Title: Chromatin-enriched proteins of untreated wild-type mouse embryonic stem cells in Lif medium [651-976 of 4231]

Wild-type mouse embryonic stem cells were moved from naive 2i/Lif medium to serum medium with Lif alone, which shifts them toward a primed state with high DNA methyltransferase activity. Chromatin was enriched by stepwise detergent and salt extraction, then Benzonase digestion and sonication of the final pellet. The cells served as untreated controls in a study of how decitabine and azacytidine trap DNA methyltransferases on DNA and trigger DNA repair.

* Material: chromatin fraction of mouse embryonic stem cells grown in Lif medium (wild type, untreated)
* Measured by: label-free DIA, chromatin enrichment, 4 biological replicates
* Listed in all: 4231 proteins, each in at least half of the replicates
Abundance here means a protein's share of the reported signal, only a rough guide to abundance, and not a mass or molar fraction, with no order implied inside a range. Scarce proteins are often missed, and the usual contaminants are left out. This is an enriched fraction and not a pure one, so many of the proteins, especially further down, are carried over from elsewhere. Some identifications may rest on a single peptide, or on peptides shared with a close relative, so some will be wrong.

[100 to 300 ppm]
Adnp2 [Q8CHC8]: annotated in: nucleus; Apex1 [P28352]: annotated in: nucleus and nucleolus; Aqr [Q8CFQ3]: annotated in: nucleus and nucleoplasm; Arl1 [P61211]: annotated in: Golgi and membrane; Ash2l [Q91X20]: annotated in: nucleus; Banp [Q8VBU8]: annotated in: nucleus and cytoplasm; Bnc2 [Q8BMQ3]: annotated in: nucleus; Brd4 [Q9ESU6]: annotated in: nucleus and chromosome; Bud13 [Q8R149]: annotated in: nucleus; Bud31 [Q6PGH1]: annotated in: nucleus; Capzb [P47757]: annotated in: cytoplasm and cytoskeleton; Ccdc71 [Q8VEG0]; Cct8 [P42932]: annotated in: cytoplasm and cytoskeleton; Cdc40 [Q9DC48]: annotated in: nucleus; Cdc73 [Q8JZM7]: annotated in: nucleus; Cdca2 [Q14B71]: annotated in: nucleus; Cdk1 [P11440]: annotated in: nucleus and cytoplasm; Cemip2 [Q5FWI3]: annotated in: cell membrane; Cenpp [Q9CZ92]: annotated in: nucleus and chromosome; Cfl1 [P18760]: annotated in: nucleus and cytoplasm; Cggbp1 [Q8BHG9]: annotated in: nucleus; Chaf1a [Q9QWF0]: annotated in: nucleus; Cherp [Q8CGZ0]: annotated in: cytoplasm and perinuclear region; Cmas [Q99KK2]: annotated in: nucleus; Cpsf2 [O35218]: annotated in: nucleus.
Csnk1a1 [Q8BK63]: annotated in: cytoplasm and cytoskeleton; Ctbp2 [P56546]: annotated in: nucleus and synapse; Cwc22 [Q8C5N3]: annotated in: nucleus; Ddx31 [Q6NZQ2]: annotated in: nucleus and nucleolus; Ddx41 [Q91VN6]: annotated in: nucleus and cytoplasm; Ddx50 [Q99MJ9]: annotated in: nucleus and nucleolus; Dhx30 [Q99PU8]: annotated in: cytoplasm and mitochondrion; Dis3 [Q9CSH3]: annotated in: cytoplasm and nucleus; Dnaja2 [Q9QYJ0]: annotated in: membrane; Dnaja3 [Q99M87]: annotated in: mitochondrion and cytoplasm; Dnajc9 [Q91WN1]: annotated in: nucleus and cytoplasm; Dpf2 [Q61103]: annotated in: nucleus and cytoplasm; Ehmt1 [Q5DW34]: annotated in: nucleus and chromosome; Eif5b [Q05D44]: annotated in: cytoplasm; Esco2 [Q8CIB9]: annotated in: nucleus and chromosome; Exosc4 [Q921I9]: annotated in: cytoplasm and nucleus; Fnbp4 [Q6ZQ03]; Fxr2 [Q9WVR4]: annotated in: cytoplasm and cytoplasmic ribonucleoprotein granule; Get3 [O54984]: annotated in: cytoplasm and endoplasmic reticulum; Gm7072 [A0A3B2WCF4]; Gtf3c3 [Q3TMP1]; Hdgf [P51859]: annotated in: nucleus and cytoplasm; Hira [Q61666]: annotated in: nucleus and pml body; Hnrnph3 [D3YWT1]; Hspa4 [Q61316]: annotated in: cytoplasm.
Impdh2 [P24547]: annotated in: cytoplasm and nucleus; Ino80 [Q6ZPV2]: annotated in: cytoplasm and nucleus; Ints1 [Q6P4S8]: annotated in: nucleus; Ints11 [Q9CWS4]: annotated in: nucleus and cytoplasm; Jade3 [Q6IE82]; Kat6b [Q8BRB7]: annotated in: nucleus; Kdm1a [Q6ZQ88]: annotated in: nucleus and chromosome; Kif2a [P28740]: annotated in: cytoplasm and cytoskeleton; Kmt2b [O08550]: annotated in: nucleus; Kri1 [Q8VDQ9]; Krt8 [P11679]: annotated in: cytoplasm and nucleus; Lig3 [P97386]: annotated in: nucleus; Lima1 [Q9ERG0]: annotated in: cytoplasm and cell junction; Lsm4 [Q9QXA5]: annotated in: nucleus; Lsm8 [Q6ZWM4]: annotated in: nucleus; Mad1l1 [Q9WTX8]: annotated in: nucleus and chromosome; Mbd3 [Q9Z2D8]: annotated in: nucleus and chromosome; Mbtd1 [Q6P5G3]: annotated in: nucleus and chromosome; Melk [Q61846]: annotated in: cell membrane; Mov10 [P23249]: annotated in: cytoplasm and p-body; Mpg [Q04841]: annotated in: cytoplasm and mitochondrion; Mrpl46 [Q9EQI8]: annotated in: mitochondrion; Msh2 [P43247]: annotated in: nucleus and chromosome; Mtdh [Q80WJ7]: annotated in: endoplasmic reticulum and nucleus; Myl12b [Q3THE2].
Myo1c [Q9WTI7]: annotated in: cytoplasm and nucleus; Nefl [P08551]: annotated in: cell projection and axon; Niban1 [D3Z233]; Nkrf [Q8BY02]: annotated in: nucleus and nucleolus; Nob1 [Q8BW10]: annotated in: nucleus; Nono [Q99K48]: annotated in: nucleus and nucleolus; Nr0b1 [Q61066]: annotated in: nucleus and cytoplasm; Nsun5 [Q8K4F6]: annotated in: nucleus and nucleolus; Olfm2 [Q8BM13]: annotated in: secreted and synapse; Parp2 [O88554]: annotated in: nucleus and chromosome; Patz1 [Q5NBY9]: annotated in: nucleus; Pcnp [Q6P8I4]: annotated in: nucleus; Pfn1 [P62962]: annotated in: cytoplasm and cytoskeleton; Pgam5 [Q8BX10]: annotated in: mitochondrion; Plrg1 [Q922V4]: annotated in: nucleus; Poldip3 [Q8BG81]: annotated in: nucleus and cytoplasm; Polr1e [Q8K202]: annotated in: nucleus and nucleolus; Polr2c [P97760]: annotated in: nucleus; Pop1 [Q8K205]; Pou5f1 [P20263]: annotated in: cytoplasm and nucleus; Prdm2 [A2A7B5]; Prp4k [Q61136]: annotated in: nucleus and chromosome; Prph [P15331]: annotated in: cytoplasm and cytoskeleton; Rbm27 [Q5SFM8]: annotated in: cytoplasm and nucleus; Rfx1 [P48377]: annotated in: nucleus.
Rpl28 [P41105]: annotated in: cytoplasm; Rpl37a [P61514]: annotated in: cytoplasm; Rps12 [P63323]: annotated in: nucleus and nucleolus; Rps7 [P62082]: annotated in: cytoplasm and cytoskeleton; Rpsa [P14206]: annotated in: cell membrane and cytoplasm; Rrp36 [Q3UFY0]: annotated in: nucleus and nucleolus; Rrp8 [Q9DB85]: annotated in: nucleus and nucleolus; Rsl24d1 [Q99L28]: annotated in: nucleus and nucleolus; Samd1 [D3YXK1]: annotated in: nucleus and chromosome; Samm50 [Q8BGH2]: annotated in: mitochondrion and cytoplasm; Scaf1 [Q5U4C3]: annotated in: nucleus; Sec13 [Q9D1M0]: annotated in: cytoplasmic vesicle and copii-coated vesicle membrane; Senp1 [P59110]: annotated in: nucleus and cytoplasm; Set [Q9EQU5]: annotated in: cytoplasm and cytosol; Sf3a3 [Q9D554]: annotated in: nucleus; Sgo1 [Q9CXH7]: annotated in: nucleus and chromosome; Snw1 [Q9CSN1]: annotated in: nucleus; Sox2 [P48432]: annotated in: nucleus and cytoplasm; Spen [Q62504]: annotated in: nucleus; Srsf5 [O35326]: annotated in: nucleus; Stag1 [Q9D3E6]: annotated in: nucleus and chromosome; Sun1 [Q9D666]: annotated in: nucleus and cytoplasmic vesicle; Tcerg1 [Q8CGF7]: annotated in: nucleus; Tcf20 [Q9EPQ8]: annotated in: nucleus; Tcp1 [P11983]: annotated in: cytoplasm and cytosol.
Tefm [Q5SSK3]: annotated in: mitochondrion; Tfam [P40630]: annotated in: mitochondrion and nucleus; Thoc5 [Q8BKT7]: annotated in: nucleus and cytoplasm; Tmem209 [Q8BRG8]: annotated in: membrane and nucleus; Trrap [Q80YV3]: annotated in: nucleus; Ttf1 [Q62187]: annotated in: nucleus and nucleolus; Tubb4b [P68372]: annotated in: cytoplasm and cytoskeleton; U2surp [Q6NV83]: annotated in: nucleus; Usf1 [Q61069]: annotated in: nucleus; Usp36 [B1AQJ2]: annotated in: nucleus and nucleolus; Virma [A2AIV2]: annotated in: nucleus and nucleoplasm; Wdr5 [P61965]: annotated in: nucleus; Xrcc1 [Q60596]: annotated in: nucleus and chromosome; Ybx1 [P62960]: annotated in: cytoplasm and nucleus; Ywhag [P61982]: annotated in: cytoplasm and cytosol; Zfp600 [A2A7V0]; Zfx [P17012]: annotated in: nucleus; Zic3 [Q62521]: annotated in: nucleus and cytoplasm.

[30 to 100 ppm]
Actn1 [Q7TPR4]: annotated in: cytoplasm and cytoskeleton; Akap8 [Q9DBR0]: annotated in: nucleus and nucleolus; Alkbh5 [Q3TSG4]: annotated in: nucleus; Alpl [P09242]: annotated in: cell membrane and extracellular vesicle membrane; Alyreffm1 [A0A087WNP0]; Ankrd17 [Q99NH0]: annotated in: cytoplasm and nucleus; Anp32a [O35381]: annotated in: nucleus and cytoplasm; Arid5b [Q8BM75]: annotated in: nucleus; Atp5f1b [P56480]: annotated in: mitochondrion; Bacc1 [Q9DCT6]: annotated in: nucleus; Bend3 [Q6PAL0]: annotated in: nucleus and nucleolus; Btaf1 [E9QAE3]; Cactin [Q9CS00]: annotated in: nucleus and cytoplasm; Cbx7 [Q8VDS3]: annotated in: nucleus and chromosome; Ccar1 [Q8CH18]: annotated in: cytoplasm and perinuclear region; Cct2 [P80314]: annotated in: cytoplasm; Cct3 [P80318]: annotated in: cytoplasm; Cct5 [P80316]: annotated in: cytoplasm and cytoskeleton; Cct6a [P80317]: annotated in: cytoplasm; Cdc23 [Q8BGZ4]; Cdk2 [P97377]: annotated in: cytoplasm and cytoskeleton; Cenpi [Q8K1K4]: annotated in: nucleus and chromosome; Cenpt [Q3TJM4]: annotated in: nucleus and chromosome; Cenpu [Q8C4M7]: annotated in: cytoplasm and nucleus; Cfdp1 [O88271]: annotated in: chromosome and centromere; Chd8 [Q09XV5]: annotated in: nucleus; Chd9 [Q8BYH8]: annotated in: cytoplasm and nucleus; Chtf18 [Q8BIW9]: annotated in: nucleus; Clasp2 [Q8BRT1]: annotated in: cytoplasm and cytoskeleton.
Cltc [Q68FD5]: annotated in: cytoplasmic vesicle membrane and membrane; Col18a1 [P39061]: annotated in: secreted and extracellular space; Cpsf4 [Q8BQZ5]: annotated in: nucleus; Cpsf7 [Q8BTV2]: annotated in: nucleus and cytoplasm; Csnk2a2 [O54833]: annotated in: nucleus and cytoplasm; Ctnna1 [P26231]: annotated in: cytoplasm and cytoskeleton; Ctnnbl1 [Q9CWL8]: annotated in: nucleus; Ddx1 [Q91VR5]: annotated in: nucleus and cytoplasm; Ddx46 [Q569Z5]: annotated in: nucleus and cajal body; Ddx6 [P54823]: annotated in: cytoplasm and p-body; Des [P31001]: annotated in: cytoplasm and myofibril; Dhx35 [A2ACQ1]; Dido1 [Q8C9B9]: annotated in: cytoplasm and nucleus; Dnaja1 [P63037]: annotated in: membrane and cytoplasm; Dst [Q91ZU6]: annotated in: cytoplasm and cytoskeleton; Dynll1/Dynll2 [P63168]: annotated in: cytoplasm and cytoskeleton; Eef1g [Q9D8N0]; Eif2s2 [Q99L45]: annotated in: cytoplasm and cytosol; Elp3 [Q9CZX0]: annotated in: cytoplasm and nucleus; Emd [O08579]: annotated in: nucleus; Emsy [Q8BMB0]: annotated in: nucleus; Ephx1 [Q9D379]: annotated in: microsome membrane and endoplasmic reticulum; Epop [Q7TNS8]: annotated in: nucleus and chromosome; Exosc5 [Q9CRA8]: annotated in: nucleus and nucleolus; Fbxw11 [Q5SRY7]: annotated in: cytoplasm and nucleus; Fscn1 [Q61553]: annotated in: cytoplasm and cytosol; Fxr1 [Q61584]: annotated in: cytoplasm and cytoplasmic ribonucleoprotein granule; G2e3 [Q5RJY2]: annotated in: nucleus and nucleolus; G3bp1 [P97855]: annotated in: cytoplasm and cytosol.
Gle1 [Q8R322]: annotated in: nucleus and cytoplasm; Gna13 [P27601]: annotated in: membrane and melanosome; Gpatch1 [Q9DBM1]; Gpatch4 [Q3TFK5]; Gpr179 [E9PY61]: annotated in: cell membrane and postsynaptic cell membrane; Gtf2i [Q9ESZ8]: annotated in: cytoplasm and nucleus; Gtf3c2 [Q8BL74]: annotated in: nucleus; Gtf3c4 [Q8BMQ2]: annotated in: nucleus; Hadhb [Q99JY0]: annotated in: mitochondrion and endoplasmic reticulum; Hat1 [Q8BY71]: annotated in: nucleus and mitochondrion; Hspd1 [P63038]: annotated in: mitochondrion; Igf2bp3 [Q9CPN8]: annotated in: nucleus and cytoplasm; IntS13 [Q8QZV7]: annotated in: nucleus and cytoplasm; Iqgap1 [Q9JKF1]: annotated in: cell membrane and nucleus; Isg20l2 [Q3U1G5]: annotated in: nucleus and nucleolus; Iws1 [Q8C1D8]: annotated in: nucleus; Kansl1 [Q80TG1]: annotated in: nucleus and chromosome; Kcng1 [A2BDX4]: annotated in: cell membrane; Klf5 [Q9Z0Z7]: annotated in: nucleus; Krt18 [P05784]: annotated in: nucleus and cytoplasm; Krt7 [Q9DCV7]; Llph [Q9D945]: annotated in: nucleus and nucleolus; Luc7l [Q9CYI4]; Mafg [O54790]: annotated in: nucleus; Mars1 [Q68FL6]: annotated in: cytoplasm and cytosol; Mat2a [Q3THS6]; Max [P28574]: annotated in: nucleus and cell projection; Men1 [O88559]: annotated in: nucleus; Mis18bp1 [Q80WQ8]: annotated in: nucleus and chromosome.
Mmtag2 [Q99LX5]; Morf4l2 [Q9R0Q4]: annotated in: nucleus; Myl1 [P05977]; Myl6 [Q60605]; Nasp [Q99MD9]: annotated in: cytoplasm and nucleus; Ndufa4 [Q62425]: annotated in: mitochondrion; Nedd4 [P46935]: annotated in: cytoplasm and nucleus; Nefh [P19246]: annotated in: cytoplasm and cytoskeleton; Nepro [Q8R2U2]: annotated in: nucleus and nucleolus; Nes [Q6P5H2]; Nfrkb [Q6PIJ4]: annotated in: nucleus; Nol12 [Q8BG17]: annotated in: nucleus and nucleolus; Nopchap1 [Q9CX66]: annotated in: nucleus; Nsf [P46460]: annotated in: cytoplasm; Nup62 [Q63850]: annotated in: nucleus and nuclear pore complex; Ola1 [Q9CZ30]: annotated in: cytoplasm and nucleus; Otud4 [B2RRE7]: annotated in: cytoplasm and nucleus; P4ha1 [Q60715]: annotated in: endoplasmic reticulum; Pabpc4 [A3KFU5]; Pbrm1 [Q8BSQ9]: annotated in: nucleus; Pds5a [Q6A026]: annotated in: nucleus; Pgk1 [P09411]: annotated in: cytoplasm and cytosol; Phf14 [Q9D4H9]: annotated in: nucleus and chromosome; Phf20 [Q8BLG0]: annotated in: nucleus; Pnkp [Q9JLV6]: annotated in: nucleus; Polr1d [P97304]: annotated in: nucleus and nucleolus; Polr2l [P62876]: annotated in: nucleus and nucleolus; Ppid [Q9CR16]: annotated in: cytoplasm and nucleus; Ppp1r12a [Q9DBR7]: annotated in: cytoplasm and cytoskeleton.
Prdx1 [P35700]: annotated in: cytoplasm; Prpf38a [Q4FK66]: annotated in: nucleus; Psmd5 [Q8BJY1]; Psrc1 [Q9D0P7]: annotated in: cytoplasm and cytoskeleton; Ptbp2 [Q91Z31]: annotated in: nucleus; Puf60 [Q3UEB3]: annotated in: nucleus; Rbbp6 [P97868]: annotated in: nucleus and nucleolus; Rbmx2 [Q8R0F5]: annotated in: nucleus; Rcor2 [Q8C796]: annotated in: nucleus; Rfc1 [P35601]: annotated in: nucleus; Rpl32 [P62911]: annotated in: cytoplasm; Rpl39 [P62892]: annotated in: cytoplasm; Rpp30 [O88796]: annotated in: nucleus and nucleolus; Rpp38 [Q80UU2]: annotated in: nucleus and nucleolus; Rprd1b [Q9CSU0]: annotated in: nucleus; Rps14 [P62264]: annotated in: cytoplasm and nucleus; Rps20 [P60867]: annotated in: cytoplasm; Rps28 [P62858]: annotated in: cytoplasm and cytosol; Rtcb [Q99LF4]: annotated in: nucleus and cytoplasm; Sap18 [O55128]: annotated in: nucleus and cytoplasm; Scaf4 [Q7TSH6]: annotated in: nucleus; Scml2 [B1AVB3]; Sdad1 [Q80UZ2]: annotated in: nucleus and nucleolus; Sinhcaf [Q8C8M1]: annotated in: nucleus; Sirt6 [P59941]: annotated in: nucleus and chromosome; Skp1 [Q9WTX5]; Smc2 [Q8CG48]: annotated in: nucleus and cytoplasm; Snip1 [Q8BIZ6]: annotated in: nucleus; Snu13 [Q9D0T1]: annotated in: nucleus and nucleolus.
Srpk1 [O70551]: annotated in: cytoplasm and nucleus; Stag2 [O35638]: annotated in: nucleus and chromosome; Stau1 [Q9Z108]: annotated in: cytoplasm and rough endoplasmic reticulum; Syf2 [Q9D198]: annotated in: nucleus; Syne4 [Q8CII8]: annotated in: nucleus; Tbp [P29037]: annotated in: nucleus; Tdh [Q8K3F7]: annotated in: mitochondrion; Tent4b [Q68ED3]: annotated in: nucleus and nucleolus; Tfip11 [Q9ERA6]: annotated in: cytoplasm and nucleus; Thoc3 [Q8VE80]: annotated in: nucleus; Tinf2 [Q9QXG9]: annotated in: nucleus and chromosome; Tjp1 [P39447]: annotated in: cell membrane and cell junction; Tjp2 [Q9Z0U1]: annotated in: cell junction and adherens junction; Tmem43 [Q9DBS1]: annotated in: endoplasmic reticulum and nucleus; Tnpo1 [Q8BFY9]: annotated in: cytoplasm and nucleus; Trmt2a [Q8BNV1]: annotated in: cytoplasm and cytosol; Ttf2 [Q5NC05]: annotated in: cytoplasm and nucleus; Tubb6 [Q922F4]: annotated in: cytoplasm and cytoskeleton; Ubr5 [Q80TP3]: annotated in: nucleus and cytoplasm; Uchl5 [Q9WUP7]: annotated in: cytoplasm and nucleus; Upf1 [Q9EPU0]: annotated in: cytoplasm and p-body; Vps72 [Q62481]: annotated in: nucleus; Vrk1 [Q80X41]: annotated in: nucleus and cytoplasm; Wdr1 [O88342]: annotated in: cytoplasm and cytoskeleton; Wdr55 [Q9CX97]: annotated in: nucleus and nucleolus; Wdr76 [A6PWY4]; Wdr82 [Q8BFQ4]: annotated in: nucleus and chromosome; Ywhaz [P63101]: annotated in: cytoplasm and melanosome; Zbed5 [B2RPU8].
Zc3h13 [E9Q784]: annotated in: nucleus and nucleoplasm; Zc3h18 [Q0P678]: annotated in: nucleus; Zdbf2 [Q5SS00]; Zmym1 [Q3TJB1]; Znf106 [O88466]: annotated in: nucleus and nucleolus; Znf280d [Q68FE8]: annotated in: nucleus; Znf428 [Q8C1M2]; Znf771 [Q8BJ90]: annotated in: nucleus; Zscan20 [B2KFW1]: annotated in: nucleus.